MST1 – Hepatocyte growth factor-like protein in Sus scrofa

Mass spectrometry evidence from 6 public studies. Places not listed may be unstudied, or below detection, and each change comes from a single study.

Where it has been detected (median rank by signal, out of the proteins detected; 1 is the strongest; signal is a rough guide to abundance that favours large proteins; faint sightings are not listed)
* blood plasma — rank 260 of 1000 (1 study)
* granulosa cells — rank 670 of 3100 (1 study)
* blood serum — rank 220 of 320 (1 study)
* liver — rank 2900 of 5600 (1 study)
* pancreas — rank 4700 of 6900 (1 study)

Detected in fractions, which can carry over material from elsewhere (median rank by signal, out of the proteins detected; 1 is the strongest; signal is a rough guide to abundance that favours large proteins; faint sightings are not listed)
* blood plasma, depleted of abundant proteins — rank 190 of 1100 (1 study)

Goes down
* blood plasma of female Yorkshire pigs depleted of abundant proteins, 36 h into the experiment | abdominal sepsis with early APRV vs sham laparotomy | 1.8× (n=4)